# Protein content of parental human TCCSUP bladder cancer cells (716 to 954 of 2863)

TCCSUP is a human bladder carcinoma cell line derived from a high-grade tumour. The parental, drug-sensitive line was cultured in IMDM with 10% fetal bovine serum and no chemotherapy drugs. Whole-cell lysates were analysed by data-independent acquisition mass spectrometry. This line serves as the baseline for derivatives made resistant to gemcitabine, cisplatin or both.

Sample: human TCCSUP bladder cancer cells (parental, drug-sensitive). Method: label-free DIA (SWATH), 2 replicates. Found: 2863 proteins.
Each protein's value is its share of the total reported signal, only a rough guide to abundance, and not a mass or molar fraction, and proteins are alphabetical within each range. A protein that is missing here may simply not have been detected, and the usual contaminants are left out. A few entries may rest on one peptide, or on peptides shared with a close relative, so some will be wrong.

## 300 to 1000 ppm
gene	protein id	name
AARS1	P49588	Alanine--tRNA ligase, cytoplasmic
ACTR2	P61160	Actin-related protein 2
AGTRAP	Q6RW13	Type-1 angiotensin II receptor-associated protein
AIMP2	Q13155	Aminoacyl tRNA synthase complex-interacting multifunctional protein 2
AKR1A1	P14550	Aldo-keto reductase family 1 member A1
AKR1C1	Q04828	Aldo-keto reductase family 1 member C1
ALDH9A1	P49189	4-trimethylaminobutyraldehyde dehydrogenase
ANXA11	P50995	Annexin A11
ANXA2	P07355	Annexin A2
ARL8B	Q9NVJ2	ADP-ribosylation factor-like protein 8B
ARMC6	Q6NXE6	Armadillo repeat-containing protein 6
ARPC1B	O15143	Actin-related protein 2/3 complex subunit 1B
ASS1	P00966	Argininosuccinate synthase
ATP5MF	P56134	ATP synthase F(0) complex subunit f, mitochondrial
ATP5MG	O75964	ATP synthase F(0) complex subunit g, mitochondrial
ATXN10	Q9UBB4	Ataxin-10
B2M	P61769	Beta-2-microglobulin
BAG3	O95817	BAG family molecular chaperone regulator 3
BLVRA	P53004	Biliverdin reductase A
BRK1	Q8WUW1	Protein BRICK1
BST2	Q10589	Bone marrow stromal antigen 2
BTF3	P20290	Transcription factor BTF3
C1QBP	Q07021	Complement component 1 Q subcomponent-binding protein, mitochondrial
CAP1	Q01518	Adenylyl cyclase-associated protein 1
CCDC9	Q9Y3X0	Coiled-coil domain-containing protein 9
CCT5	P48643	T-complex protein 1 subunit epsilon
CEACAM8	P31997	Cell adhesion molecule CEACAM8
CIRBP	Q14011	Cold-inducible RNA-binding protein
CMBL	Q96DG6	Carboxymethylenebutenolidase homolog
CNN3	Q15417	Calponin-3
COPA	P53621	Coatomer subunit alpha
COX6B1	P14854	Cytochrome c oxidase subunit 6B1
CPSF6	Q16630	Cleavage and polyadenylation specificity factor subunit 6
CREB1	P16220	Cyclic AMP-responsive element-binding protein 1
CRK	P46108	Adapter molecule crk
DAP3	P51398	Small ribosomal subunit protein mS29
DAPK3	O43293	Death-associated protein kinase 3
DBN1	Q16643	Drebrin
DDX18	Q9NVP1	ATP-dependent RNA helicase DDX18
DDX20	Q9UHI6	Probable ATP-dependent RNA helicase DDX20
DERL1	Q9BUN8	Derlin-1
DFFA	O00273	DNA fragmentation factor subunit alpha
DLST	P36957	Dihydrolipoyllysine-residue succinyltransferase component of 2-oxoglutarate dehydrogenase complex, mitochondrial
DNAJB11	Q9UBS4	DnaJ homolog subfamily B member 11
EDC4	Q6P2E9	Enhancer of mRNA-decapping protein 4
EIF3B	P55884	Eukaryotic translation initiation factor 3 subunit B
EIF5B	O60841	Eukaryotic translation initiation factor 5B
FAM98B	Q52LJ0	Protein FAM98B
FBL	P22087	rRNA 2'-O-methyltransferase fibrillarin
FDPS	P14324	Farnesyl pyrophosphate synthase
FEN1	P39748	Flap endonuclease 1
FKBP4	Q02790	Peptidyl-prolyl cis-trans isomerase FKBP4
FLNA	P21333	Filamin-A
GABARAPL2	P60520	Gamma-aminobutyric acid receptor-associated protein-like 2
GLO1	Q04760	Lactoylglutathione lyase
GORASP2	Q9H8Y8	Golgi reassembly-stacking protein 2
GPC1	P35052	Glypican-1
GSR	P00390	Glutathione reductase, mitochondrial
H1-4	P10412	Histone H1.4
HDDC2	Q7Z4H3	5'-deoxynucleotidase HDDC2
HDGF	P51858	Hepatoma-derived growth factor
HGH1	Q9BTY7	Protein HGH1 homolog
HS2ST1	Q7LGA3	Heparan sulfate 2-O-sulfotransferase 1
HSD17B10	Q99714	3-hydroxyacyl-CoA dehydrogenase type-2
HSPA4L	O95757	Heat shock 70 kDa protein 4L
HSPH1	Q92598	Heat shock protein 105 kDa
IGF2BP2	Q9Y6M1	Insulin-like growth factor 2 mRNA-binding protein 2
IK	Q13123	Protein Red
ILF3	Q12906	Interleukin enhancer-binding factor 3
IQGAP1	P46940	Ras GTPase-activating-like protein IQGAP1
ISY1	Q9ULR0	Pre-mRNA-splicing factor ISY1 homolog
KIF5B	P33176	Kinesin-1 heavy chain
KPNA3	O00505	Importin subunit alpha-4
KYNU	Q16719	Kynureninase
LDHB	P07195	L-lactate dehydrogenase B chain
LIN7C	Q9NUP9	Protein lin-7 homolog C
LLGL2	Q6P1M3	LLGL scribble cell polarity complex component 2
LMNB1	P20700	Lamin-B1
LRRC40	Q9H9A6	Leucine-rich repeat-containing protein 40
LRRC47	Q8N1G4	Leucine-rich repeat-containing protein 47
LRRC59	Q96AG4	Leucine-rich repeat-containing protein 59
LUC7L2	Q9Y383	Putative RNA-binding protein Luc7-like 2
MACF1	Q9UPN3	Microtubule-actin cross-linking factor 1, isoforms 1/2/3/4/5
MANF	P55145	Mesencephalic astrocyte-derived neurotrophic factor
MAP4K5	Q9Y4K4	Mitogen-activated protein kinase kinase kinase kinase 5
MAT2B	Q9NZL9	Methionine adenosyltransferase 2 subunit beta
MATR3	P43243	Matrin-3
MCM2	P49736	DNA replication licensing factor MCM2
MCM3	P25205	DNA replication licensing factor MCM3
MCM4	P33991	DNA replication licensing factor MCM4
MCM6	Q14566	DNA replication licensing factor MCM6
MCRIP1	C9JLW8	Mapk-regulated corepressor-interacting protein 1
MRPL19	P49406	Large ribosomal subunit protein bL19m
MRPL24	Q96A35	Large ribosomal subunit protein uL24m
MTPN	P58546	Myotrophin
NAMPT	P43490	Nicotinamide phosphoribosyltransferase
NCKAP1	Q9Y2A7	Nck-associated protein 1
NME1	P15531	Nucleoside diphosphate kinase A
NOC3L	Q8WTT2	Nucleolar complex protein 3 homolog
NRP1	O14786	Neuropilin-1
NSA2	O95478	Ribosome biogenesis protein NSA2 homolog
NTPCR	Q9BSD7	Cancer-related nucleoside-triphosphatase
NUMB	P49757	Protein numb homolog
NUP43	Q8NFH3	Nucleoporin Nup43
NUP50	Q9UKX7	Nuclear pore complex protein Nup50
OSTC	Q9NRP0	Oligosaccharyltransferase complex subunit OSTC
OXSR1	O95747	Serine/threonine-protein kinase OSR1
P3H1	Q32P28	Prolyl 3-hydroxylase 1
PADI3	Q9ULW8	Protein-arginine deiminase type-3
PCBD1	P61457	Pterin-4-alpha-carbinolamine dehydratase
PDHB	P11177	Pyruvate dehydrogenase E1 component subunit beta, mitochondrial
PDLIM1	O00151	PDZ and LIM domain protein 1
PELP1	Q8IZL8	Proline-, glutamic acid- and leucine-rich protein 1
PEPD	P12955	Xaa-Pro dipeptidase
PFDN6	O15212	Prefoldin subunit 6
PGAM5	Q96HS1	Serine/threonine-protein phosphatase PGAM5, mitochondrial
PGD	P52209	6-phosphogluconate dehydrogenase, decarboxylating
PGM5	Q15124	Phosphoglucomutase-like protein 5
PKM	P14618	Pyruvate kinase PKM
PLP2	Q04941	Proteolipid protein 2
PNN	Q9H307	Pinin
PPIL1	Q9Y3C6	Peptidyl-prolyl cis-trans isomerase-like 1
PRP4K	Q13523	Serine/threonine-protein kinase PRP4 homolog
PSMD13	Q9UNM6	26S proteasome non-ATPase regulatory subunit 13
PTGES2	Q9H7Z7	Prostaglandin E synthase 2
PUF60	Q9UHX1	Poly(U)-binding-splicing factor PUF60
RAB13	P51153	Ras-related protein Rab-13
RALY	Q9UKM9	RNA-binding protein Raly
RANBP3	Q9H6Z4	Ran-binding protein 3
RARS1	P54136	Arginine--tRNA ligase, cytoplasmic
RAVER1	Q8IY67	Ribonucleoprotein PTB-binding 1
RBM39	Q14498	RNA-binding protein 39
RER1	O15258	Protein RER1
RHEB	Q15382	GTP-binding protein Rheb
RPL10A	P62906	Large ribosomal subunit protein uL1
RPL13	P26373	Large ribosomal subunit protein eL13
RPL23	P62829	Large ribosomal subunit protein uL14
RPS19BP1	Q86WX3	Active regulator of SIRT1
RPS29	P62273	Small ribosomal subunit protein uS14
RPS5	P46782	Small ribosomal subunit protein uS7
SCARB2	Q14108	Lysosome membrane protein 2
SCOC	Q9UIL1	Short coiled-coil protein
SF3B2	Q13435	Splicing factor 3B subunit 2
SH3GLB2	Q9NR46	Endophilin-B2
SLC30A7	Q8NEW0	Zinc transporter 7
SLC4A1AP	Q9BWU0	Kanadaptin
SNCA	P37840	Alpha-synuclein
SND1	Q7KZF4	Staphylococcal nuclease domain-containing protein 1
SNRPD1	P62314	Small nuclear ribonucleoprotein Sm D1
SPTLC1	O15269	Serine palmitoyltransferase 1
SRXN1	Q9BYN0	Sulfiredoxin-1
SSU72	Q9NP77	RNA polymerase II subunit A C-terminal domain phosphatase SSU72
SUCLA2	Q9P2R7	Succinate--CoA ligase [ADP-forming] subunit beta, mitochondrial
SUCLG1	P53597	Succinate--CoA ligase [ADP/GDP-forming] subunit alpha, mitochondrial
SUPT4H1	P63272	Transcription elongation factor SPT4
SYNCRIP	O60506	Heterogeneous nuclear ribonucleoprotein Q
SYPL1	Q16563	Synaptophysin-like protein 1
TAF15	Q92804	TATA-binding protein-associated factor 2N
TIMP3	P35625	Metalloproteinase inhibitor 3
TMPO	P42166	Lamina-associated polypeptide 2, isoform alpha
TPM4	P67936	Tropomyosin alpha-4 chain
TRIO	O75962	Triple functional domain protein
TRIP10	Q15642	Cdc42-interacting protein 4
TSSC4	Q9Y5U2	U5 small nuclear ribonucleoprotein TSSC4
TUBB8	Q3ZCM7	Tubulin beta-8 chain
TWF1	Q12792	Twinfilin-1
UBR7	Q8N806	Putative E3 ubiquitin-protein ligase UBR7
UPF1	Q92900	Regulator of nonsense transcripts 1
USP7	Q93009	Ubiquitin carboxyl-terminal hydrolase 7
VDAC2	P45880	Non-selective voltage-gated ion channel VDAC2
XPO1	O14980	Exportin-1
ZC3H15	Q8WU90	Zinc finger CCCH domain-containing protein 15

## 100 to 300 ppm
symbol	accession	protein name
ADISSP	Q9GZN8	Adipose-secreted signaling protein
ADRM1	Q16186	Proteasomal ubiquitin receptor ADRM1
AKR1C3	P42330	Aldo-keto reductase family 1 member C3
ATP1A1	P05023	Sodium/potassium-transporting ATPase subunit alpha-1
ATP6V1A	P38606	V-type proton ATPase catalytic subunit A
CBX1	P83916	Chromobox protein homolog 1
CDK2	P24941	Cyclin-dependent kinase 2
CERS2	Q96G23	Ceramide synthase 2
CHP1	Q99653	Calcineurin B homologous protein 1
CIAPIN1	Q6FI81	Anamorsin
CLIC4	Q9Y696	Chloride intracellular channel protein 4
CLUH	O75153	Clustered mitochondria protein homolog
COTL1	Q14019	Coactosin-like protein
DHX15	O43143	ATP-dependent RNA helicase DHX15
DHX36	Q9H2U1	ATP-dependent DNA/RNA helicase DHX36
DIS3	Q9Y2L1	Exosome complex exonuclease RRP44
DNAJC3	Q13217	DnaJ homolog subfamily C member 3
EIF2S1	P05198	Eukaryotic translation initiation factor 2 subunit 1
EIF3G	O75821	Eukaryotic translation initiation factor 3 subunit G
GET3	O43681	ATPase GET3
GLOD4	Q9HC38	Glyoxalase domain-containing protein 4
GMPPA	Q96IJ6	Mannose-1-phosphate guanylyltransferase regulatory subunit alpha
GNAI3	P08754	Guanine nucleotide-binding protein G(i) subunit alpha-3
HADHA	P40939	Trifunctional enzyme subunit alpha, mitochondrial
HEXIM1	O94992	Protein HEXIM1
HSPA9	P38646	Stress-70 protein, mitochondrial
KARS1	Q15046	Lysine--tRNA ligase
LAMTOR1	Q6IAA8	Ragulator complex protein LAMTOR1
LANCL1	O43813	Glutathione S-transferase LANCL1
M6PR	P20645	Cation-dependent mannose-6-phosphate receptor
MOV10	Q9HCE1	Helicase MOV-10
NASP	P49321	Nuclear autoantigenic sperm protein
NMD3	Q96D46	60S ribosomal export protein NMD3
NOP2	P46087	28S rRNA (cytosine(4447)-C(5))-methyltransferase
NQO1	P15559	NAD(P)H dehydrogenase [quinone] 1
NUBP2	Q9Y5Y2	Cytosolic Fe-S cluster assembly factor NUBP2
NUP37	Q8NFH4	Nucleoporin Nup37
NUP93	Q8N1F7	Nuclear pore complex protein Nup93
PAGE1	O75459	P antigen family member 1
PCYT1A	P49585	Choline-phosphate cytidylyltransferase A
PDCD6IP	Q8WUM4	Programmed cell death 6-interacting protein
PLIN4	Q96Q06	Perilipin-4
PLOD3	O60568	Multifunctional procollagen lysine hydroxylase and glycosyltransferase LH3
PPIG	Q13427	Peptidyl-prolyl cis-trans isomerase G
PRPF4	O43172	U4/U6 small nuclear ribonucleoprotein Prp4
PXN	P49023	Paxillin
RAB5C	P51148	Ras-related protein Rab-5C
RBM12B	Q8IXT5	RNA-binding protein 12B
RBMS1	P29558	RNA-binding motif, single-stranded-interacting protein 1
RPRD1B	Q9NQG5	Regulation of nuclear pre-mRNA domain-containing protein 1B
RRP1	P56182	Ribosomal RNA processing protein 1 homolog A
SCRN1	Q12765	Secernin-1
SETD7	Q8WTS6	Histone-lysine N-methyltransferase SETD7
SH3GL1	Q99961	Endophilin-A2
SIPA1L3	O60292	Signal-induced proliferation-associated 1-like protein 3
SLC7A5	Q01650	Large neutral amino acids transporter small subunit 1
TFAM	Q00059	Transcription factor A, mitochondrial
TLN1	Q9Y490	Talin-1
UBA5	Q9GZZ9	Ubiquitin-like modifier-activating enzyme 5
UBA6	A0AVT1	Ubiquitin-like modifier-activating enzyme 6
UBAP2	Q5T6F2	Ubiquitin-associated protein 2
UBE2B	P63146	Ubiquitin-conjugating enzyme E2 B
USO1	O60763	General vesicular transport factor p115
UTP14A	Q9BVJ6	U3 small nucleolar RNA-associated protein 14 homolog A
VAV2	P52735	Guanine nucleotide exchange factor VAV2
VDAC1	P21796	Non-selective voltage-gated ion channel VDAC1
ZPR1	O75312	Zinc finger protein ZPR1